Title: GAPC, Glyceraldehyde-3-phosphate dehydrogenase, cytosolic, Chlamydomonas reinhardtii [P49644]

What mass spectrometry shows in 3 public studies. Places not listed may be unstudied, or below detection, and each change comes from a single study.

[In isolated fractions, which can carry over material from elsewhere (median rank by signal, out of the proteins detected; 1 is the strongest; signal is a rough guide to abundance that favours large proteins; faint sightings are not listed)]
- cultured cells, thylakoids  #160 of 2200 (1 study)
- thylakoids, BN-PAGE gel region  #240 of 820 (1 study)

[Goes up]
- 0.2 M NaCl for 18 h vs onset of NaCl stress (0 h) — cultures of Chlamydomonas reinhardtii low-starch strain CC-4325 sta1-1 grown in TAP medium — 1.3x (n=2)